Title: Mrpl17 – Large ribosomal subunit protein bL17m, Mus musculus

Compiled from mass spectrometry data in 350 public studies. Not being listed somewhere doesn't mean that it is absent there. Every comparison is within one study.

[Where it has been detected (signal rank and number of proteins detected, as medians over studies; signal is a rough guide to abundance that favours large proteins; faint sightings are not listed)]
* blood myeloid cells [no. 89 of 6000 (1 study)]
* intestinal crypts [no. 320 of 4100 (1 study)]
* spinal cord stem cell cultures [no. 950 of 7700 (1 study)]
* hepatoma cells [no. 1100 of 8600 (1 study)]
* kidney tubules [no. 1000 of 6100 (2 studies, 930 to 1100)]
* mIMCD3 cells [no. 1100 of 5400 (1 study)]
* pancreatic cancer cells [no. 1300 of 7100 (1 study)]
* hepatocytes [no. 1200 of 5300 (4 studies, 700 to 3400)]
* primary hepatocytes [no. 1300 of 4900 (2 studies, 830 to 1800)]
* pancreatic epithelial cells [no. 1400 of 5400 (1 study)]
* primary neurons [no. 1900 of 9200 (1 study)]
* J774A.1 cells [no. 1500 of 5900 (1 study)]
* hippocampal neurons [no. 1800 of 8000 (1 study)]
* glomerulus [no. 1800 of 7400 (2 studies, 1400 to 2100)]
* right ventricle [no. 1500 of 4900 (3 studies, 1300 to 1800)]
* cardiomyocytes [no. 1600 of 5800 (2 studies, 880 to 2300)]
* Neuro-2a cells [no. 1800 of 6900 (3 studies, 1600 to 1900)]
* RAW264.7 cells [no. 1600 of 5300 (3 studies, 1500 to 1900)]
* left ventricle [no. 1500 of 4800 (5 studies, 1300 to 1800)]
* intestinal epithelial cells [no. 1900 of 7300 (1 study)]
* adipose tissue [no. 1800 of 6500 (1 study)]
* brown adipose tissue [no. 1600 of 4700 (7 studies, 660 to 2000)]
* small intestine [no. 1900 of 6900 (1 study)]
* Hoxb8 progenitor cells [no. 1600 of 4800 (1 study)]
* femur [no. 1900 of 6200 (1 study)]
* intestinal organoids [no. 1700 of 5300 (2 studies, 1300 to 2200)]
* kidney [no. 1900 of 5900 (16 studies, middle half 1600 to 2500)]
* soleus muscle [no. 1600 of 4500 (6 studies, 1000 to 1900)]
* Y1 cells [no. 1400 of 3400 (1 study)]
* colon epithelial cells [no. 1900 of 5800 (4 studies, 860 to 4100)]
* hematopoietic progenitor cells [no. 2000 of 6600 (1 study)]
* C2C12 myotubes [no. 1800 of 5300 (2 studies, 660 to 3000)]
* intestine [no. 2200 of 7800 (2 studies, 1400 to 3100)]
* heart [no. 1700 of 4200 (23 studies, middle half 1300 to 2100)]
* heart left ventricle [no. 1700 of 4200 (3 studies)]
* BMA3.1A7 cells [no. 2000 of 5500 (1 study)]
* tibialis anterior muscle [no. 1500 of 3000 (1 study)]
* skeletal muscle fibers [no. 1200 of 1800 (1 study)]
* left atrium [no. 2000 of 5300 (2 studies, 1500 to 2600)]
* pelvis [no. 2200 of 6100 (1 study)]
* colon [no. 2500 of 7500 (5 studies, 2000 to 3500)]
* colon epithelium (Mus musculus with Citrobacter rodentium) [no. 2300 of 6300 (1 study)]
* pancreatic cancer organoids [no. 2100 of 5100 (1 study)]
* right atrium [no. 2200 of 5500 (2 studies, 1600 to 2800)]
* BV-2 cells [no. 2400 of 6200 (3 studies, 1300 to 3900)]
* CD8+ T cells [no. 2500 of 6700 (10 studies, middle half 1900 to 3700)]
* primary myoblasts [no. 2200 of 5000 (2 studies, 2100 to 2300)]
* forearm bone [no. 2500 of 6400 (1 study)]
* gastrocnemius muscle [no. 1900 of 3800 (4 studies, 1600 to 2800)]
* heart infarct border zone [no. 1700 of 2900 (1 study)]
* GT1-7 cells [no. 2000 of 4200 (1 study)]
* immortalized macrophages [no. 2200 of 4900 (1 study)]
* small intestine epithelium [no. 2200 of 4900 (1 study)]
* neuroblastoma tumor [no. 2900 of 8200 (2 studies, 2500 to 3300)]
* lymph node T cells [no. 2700 of 7000 (1 study)]
* liver [no. 2400 of 5500 (55 studies, middle half 2000 to 2800)]
* ovary [no. 2900 of 7900 (1 study)]
* Purkinje cells [no. 1700 of 2600 (1 study)]
* Hoxb8-derived neutrophils [no. 2100 of 3900 (1 study)]
* skeletal muscle [no. 2100 of 4200 (6 studies, 1700 to 2600)]
* immortalized bone marrow-derived macrophages [no. 2100 of 3900 (4 studies, 1500 to 2800)]
* gastric epithelial cells [no. 2200 of 4400 (1 study)]
* somites [no. 2900 of 7500 (1 study)]
* stomach [no. 3000 of 7700 (3 studies, 3000 to 3900)]
* embryonic stem cells [no. 2600 of 5700 (16 studies, middle half 1800 to 3200)]
* cardiac outflow tract [no. 2700 of 6200 (1 study)]
* ileum [no. 2700 of 6100 (1 study)]
* MH22a cells [no. 2700 of 6300 (1 study)]
* distal colon [no. 2700 of 6000 (1 study)]
* thymus [no. 3100 of 7900 (2 studies, 3000 to 3200)]
* B16 cells [no. 2600 of 5600 (1 study)]
* proximal colon [no. 2700 of 5900 (1 study)]
* kidney medullary cells [no. 2300 of 4200 (1 study)]
* muscle-tendon junction [no. 2100 of 3400 (1 study)]
* small cell lung cancer cells [no. 2700 of 5700 (1 study)]
* pluripotent stem cells [no. 3000 of 7000 (1 study)]
* mast cells [no. 2900 of 6600 (1 study)]
* cortical neurons [no. 2800 of 6000 (5 studies, 2400 to 4000)]
* large intestine [no. 3100 of 7300 (1 study)]
* spermatogonia [no. 3100 of 7300 (1 study)]
* LLC cells [no. 2700 of 5500 (1 study)]
* brain endothelial cells [no. 3200 of 7200 (1 study)]
* calvaria [no. 2500 of 4600 (1 study)]
* MEF cells [no. 2700 of 5100 (1 study)]
* CD4+ T cells [no. 3200 of 7100 (6 studies, 2200 to 4500)]
* astrocytes [no. 3100 of 6800 (2 studies, 2600 to 3600)]
* muscle stem cells [no. 3100 of 6900 (1 study)]
* CLU177 cells [no. 2400 of 4100 (1 study)]
* embryonic fibroblasts [no. 3100 of 6700 (15 studies, middle half 2800 to 3600)]
* anterior presomitic mesoderm [no. 3300 of 7500 (1 study)]
* Ba/F3 cells [no. 2800 of 5300 (2 studies, 2300 to 3300)]
* hippocampus [no. 3200 of 6700 (10 studies, middle half 3000 to 4000)]
* C2C12 cells [no. 3300 of 7200 (1 study)]
* fibroblasts [no. 3100 of 6400 (2 studies, 3000 to 3200)]
* IMG microglial cells [no. 3500 of 7700 (2 studies, 3400 to 3600)]
* neocortex [no. 2800 of 5100 (1 study)]
* cerebellum [no. 3100 of 6000 (3 studies, 2800 to 3100)]
* activated B cells [no. 3500 of 7800 (2 studies, 2600 to 4400)]
* gastruloids [no. 2800 of 5000 (1 study)]
* colon (Mus musculus with Citrobacter rodentium) [no. 2700 of 4700 (1 study)]
* NIH-3T3 cells [no. 3000 of 5700 (5 studies, 1600 to 3800)]
* subcutaneous adipose tissue [no. 3800 of 8700 (1 study)]
* hypothalamus [no. 3200 of 6300 (3 studies, 2800 to 3700)]
* spleen [no. 3700 of 8200 (6 studies, 2900 to 5200)]
* quadriceps muscle [no. 2800 of 4700 (2 studies, 2600 to 3000)]
* posterior presomitic mesoderm [no. 3500 of 7400 (1 study)]
* osteoclasts [no. 2400 of 3500 (1 study)]
* bEnd.3 cells [no. 3000 of 5300 (2 studies)]
* B16-F10 cells [no. 3500 of 7400 (1 study)]
* subcutaneous white adipose tissue [no. 3500 of 6900 (2 studies, 2900 to 4100)]
* cultured microglia [no. 3600 of 7000 (1 study)]
* thalamus [no. 4000 of 8800 (1 study)]
* Hepa 1-6 cells [no. 3400 of 6100 (2 studies, 2600 to 4100)]
* visceral adipose tissue [no. 4000 of 8700 (1 study)]
* kidney glomerulus [no. 4100 of 8800 (1 study)]
* T-cell blasts [no. 2800 of 4100 (1 study)]
* cortical cultures [no. 2800 of 4200 (1 study)]
* T cells [no. 3600 of 6800 (2 studies, 3300 to 4000)]
* splenic red pulp macrophages [no. 3500 of 6400 (1 study)]
* brain [no. 3700 of 6900 (15 studies, middle half 3300 to 4400)]
* marginal zone B cells [no. 3100 of 4900 (1 study)]
* AML cells [no. 3300 of 5600 (1 study)]
* splenic marginal zone B cells [no. 3100 of 4900 (1 study)]
* testis [no. 4100 of 8400 (3 studies, 2700 to 6800)]
* lung [no. 4100 of 8400 (3 studies, 3700 to 4500)]
* bone marrow-derived macrophages [no. 3600 of 6300 (5 studies, 2100 to 4000)]
* cecum [no. 2900 of 4200 (1 study)]
* spermatocytes [no. 3800 of 7000 (1 study)]
* cultured hippocampal neurons [no. 3000 of 4400 (1 study)]
* round spermatids [no. 3800 of 7000 (1 study)]
* cerebral cortex [no. 3800 of 6900 (6 studies, 1800 to 4600)]
* cytotoxic T cells [no. 3700 of 6400 (4 studies, 3100 to 3900)]
* lung adenocarcinoma cells [no. 3500 of 5500 (1 study)]
* LM3 cells [no. 3600 of 5800 (1 study)]
* spleen B cells [no. 3600 of 5900 (2 studies, 3500 to 3700)]
* retina [no. 3900 of 6700 (4 studies, 2500 to 4800)]
* lung fibroblasts [no. 4000 of 7100 (1 study)]
* striatum [no. 4100 of 7200 (2 studies, 3100 to 5000)]
* preosteoclasts [no. 3600 of 5600 (1 study)]
* gonadal white adipocytes [no. 4300 of 7600 (1 study)]
* dorsal root ganglion [no. 4600 of 8800 (2 studies, 4500 to 4700)]
* pancreas [no. 4200 of 7400 (2 studies, 4000 to 4500)]
* γδT17 cells [no. 3900 of 6100 (1 study)]
* diaphragm [no. 3900 of 6100 (1 study)]
* prefrontal cortex [no. 3800 of 5700 (2 studies, 3200 to 4400)]
* forebrain [no. 4400 of 7600 (1 study)]
* embryo head [no. 4400 of 7400 (1 study)]
* E0771 cells [no. 4000 of 6000 (1 study)]
* blood progenitor cells [no. 4900 of 8300 (1 study)]
* microglia [no. 4400 of 6300 (3 studies, 3400 to 6000)]
* Th2 cells [no. 4800 of 7100 (1 study)]
* B cells [no. 4800 of 7200 (2 studies, 4700 to 5000)]
* MIN6 cells [no. 5200 of 8300 (1 study)]
* spinal cord macrophages [no. 5400 of 8400 (1 study)]
* glomeruli [no. 6300 of 9700 (1 study)]

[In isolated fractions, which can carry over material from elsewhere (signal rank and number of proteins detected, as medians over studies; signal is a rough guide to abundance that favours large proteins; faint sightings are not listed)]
* brown adipocytes, mitochondria [no. 460 of 3200 (1 study)]
* mesothelial cells, membranes [no. 670 of 6000 (1 study)]
* heart, mitochondria [no. 460 of 2200 (2 studies, 310 to 620)]
* small intestinal epithelial cells, membranes [no. 830 of 6400 (1 study)]
* brown adipose tissue, mitochondria [no. 720 of 4300 (1 study)]
* liver, mitochondria [no. 550 of 2200 (2 studies, 390 to 720)]
* neocortex, 80S ribosomes [no. 630 of 2200 (1 study)]
* hippocampus, synaptosomes [no. 1100 of 6600 (2 studies, 620 to 1600)]
* hepatic stellate cells, membranes [no. 910 of 3900 (1 study)]
* cerebral cortex, synaptosomes [no. 1600 of 8100 (1 study)]
* kidney, nuclear extract [no. 1600 of 7200 (1 study)]
* liver, nuclear extract [no. 1800 of 6500 (1 study)]
* bone marrow, membranes [no. 2100 of 8500 (1 study)]

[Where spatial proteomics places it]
* mitochondrion [liver, E14TG2a cells]

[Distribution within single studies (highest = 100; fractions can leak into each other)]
* right ventricle 100, left ventricle 98, left atrium 48, right atrium 42
* kidney 100, thymus 39, lung 37, spleen 27
* BV-2 cells 100, cultured microglia 41, microglia 13
* kidney 100, liver 93, brain 49
* heart 100, large intestine 43, skeletal muscle 42, liver 35, down to gonadal adipose tissue 16
* fractions of neural stem cells: nucleus 100, whole 78, cytosol 46
* fractions of 4T1 cells: motile vesicles 100, blebbisomes 69, 2800 g pellet 14, large extracellular vesicles 3

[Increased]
* LPS + IL-4 stimulation vs naive [primary B cells from mouse lymph nodes, activated in culture]: 2.3x (n=3)
* activated vs naive [primary B cells from mouse lymph nodes]: 4.6x (n=3)
* LPS and IL-4 (24 h) vs naive [CD19+ B cells sorted from lymph nodes of adult C57BL/6 mice]: 2.4x (n=3)
* anti-CD40 + IL-4 (40 h) vs naive [B cells purified from lymph nodes of adult C57BL/6 mice]: 2x (n=3)
* anti-IgM (40 h) vs naive [B cells purified from lymph nodes of adult C57BL/6 mice]: 2.2x (n=3)
* anti-IgM + anti-CD40 (40 h) vs naive [B cells purified from lymph nodes of adult C57BL/6 mice]: 2.8x (n=3)
* anti-IgM + anti-CD40 + IL-4 (40 h) vs naive [B cells purified from lymph nodes of adult C57BL/6 mice]: 2.6x (n=3)
* anti-IgM + IL-4 (40 h) vs naive [B cells purified from lymph nodes of adult C57BL/6 mice]: 2.6x (n=3)
* voluntary wheel running vs sedentary, male mice at ZT16 [biceps femoris muscle of young mice]: 1.5x (n=3)
* voluntary wheel running vs sedentary, female mice at ZT4 [biceps femoris muscle of young mice]: 1.7x (n=3)
* Compound 27 Elovl1 inhibitor (7 days) vs vehicle [membrane fraction of bone marrow cells from INR leukemic mice co-cultured with bone marrow endothelial cells]: 2x (n=3)
* CD3/CD28 stimulation for 48 h vs not stimulated, Foxk1 knockout [CD8+ T cells from wild-type mice]: 2x (n=4)
* CYLD-deficient vs wild-type, day 3 of reprogramming [mouse embryonic fibroblasts and early iPSC colonies during reprogramming with Yamanaka factors]: 1.9x (n=3)
* CYLD-deficient vs wild-type, day 4 of reprogramming [mouse embryonic fibroblasts and early iPSC colonies during reprogramming with Yamanaka factors]: 1.9x (n=3)
* day 3 vs day 0 of reprogramming, CYLD-deficient [mouse embryonic fibroblasts and early iPSC colonies during reprogramming with Yamanaka factors]: 2x (n=3)
* COX10 knockout vs wild type [gastrocnemius muscle of adult male mice]: 2.8x (n=3)
* Lrpprc knockout vs control [Percoll-purified mitochondria from hearts of mice]: 2x (n=3)
* IgE and IL-4 vs untreated [cultured primary mouse mast cells]: 1.5x (n=4)
* early pachytene vs zygotene spermatocytes [sorted male germ cells from mouse testis]: 2x (n=3)
* cold (5 °C) vs thermoneutral (30 °C), 3 weeks [subcutaneous white adipose tissue of male C57BL/6J mice]: 4x (n=5)
* 5% protein vs 20% protein diet, both high-carbohydrate, wild type [white adipose tissue of mice]: 3.1x (n=4)

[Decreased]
* MYCi361 vs untreated, both activated [primary B cells from mouse lymph nodes]: 1.9x (n=3)
* high-fat diet vs normal chow diet [interscapular brown adipose tissue of mice]: 1.4x (n=4)
* Psme3 siRNA vs control luciferase siRNA [mouse C2C12 myoblast cells]: 1.6x (n=2)
* sorafenib vs DMSO [C2C12 mouse myotubes]: 2.2x (n=3)
* Usp30 knockout vs wild type, IL-2 maintained [in vitro activated cytotoxic T lymphocytes from mouse, maintained in IL-2]: 7x (n=4)
* Usp30 knockout vs wild type, both restimulated with anti-CD3 for 4.5 h [in vitro activated cytotoxic T lymphocytes from mouse, maintained in IL-2]: 4.5x (n=4)
* Usp30 knockout vs wild type, both restimulated with anti-CD3 for 4.5 h plus cycloheximide [in vitro activated cytotoxic T lymphocytes from mouse, maintained in IL-2]: 6.3x (n=4)
* epiblast-like cells (48 h differentiation) vs naive embryonic stem cells, both wild type [epiblast-like cells differentiated for 48 h from mouse J1 embryonic stem cells vs naive mouse J1 embryonic stem cells cultured in 2i/LIF]: 1.9x (n=3)
* Ssbp1 knockout vs control [ultrapure mitochondria isolated from hearts of 17-week-old mice]: 2.5x (n=5)
* Polrmt knockout vs control [Percoll-purified mitochondria from hearts of mice]: quantified only in Polrmt control (n=9)
* Twnk knockout vs control [Percoll-purified mitochondria from hearts of mice]: quantified only in Twnk control (n=3)
* Pam3CSK4 priming then transfected lipid IVa vs untreated [immortalized bone-marrow-derived macrophages from mice]: 5x (n=3)
* IMT vs vehicle, both on a chow diet [ultrapure mitochondria isolated from liver of adult male C57BL/6N mice on a chow diet]: 7.2x (n=3)
* IMT vs vehicle, both on a high-fat diet [ultrapure mitochondria isolated from liver of adult male C57BL/6N mice on a high-fat diet]: 8x (n=3)
* postnatal day 15 vs day 10 [oocytes isolated from mouse ovaries]: 1.7x (n=6)
* 14-week-old vs 4-week-old females [paw skin (dermis and epidermis) of C57BL/6J mice]: 1.7x (n=4)
* Pkp2 conditional knockout vs control [right ventricle of mice]: 1.5x (n=5)
* CAG-TFAM overexpression vs control [skeletal muscle of C57BL/6N mice]: 4x (n=4)

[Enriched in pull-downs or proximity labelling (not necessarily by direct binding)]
* UV cross-linked vs non-cross-linked, R6/2 model [RNA-bound peptides from brain cells of 12-week-old wild-type and R6/2 Huntington's disease model mice]: quantified only in HD UV (n=5)
* Tfam-FLAG vs wild-type anti-FLAG pull-down, high-salt buffer [anti-FLAG pull-downs from crude mitochondria of colon of 13-week-old mice]: quantified only in FLAG high salt (n=4)

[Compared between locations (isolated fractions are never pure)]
* MoVes vs small EVs [extracellular vesicles from mouse 4T1 breast cancer cells]: quantified only in MoVes (n=3)
* MoVes vs large EVs [extracellular vesicles from mouse 4T1 breast cancer cells]: 29x higher (n=3)
* kidney vs brain [Mus musculus]: 2x higher (n=2)
* kidney vs liver, ZT7 [Mus musculus nuclear extract]: 1.6x higher (n=3)
* left atrium vs left ventricle [heart tissue of mice]: 2x lower (n=3)
* liver vs brain [Mus musculus]: 1.9x higher (n=2)
* lung vs kidney [Mus musculus]: 3.1x lower (n=3)
* nucleus vs cytosol [mouse neural stem cells]: 2.1x higher (n=4)
* right atrium vs right ventricle [heart tissue of mice]: 2.4x lower (n=3)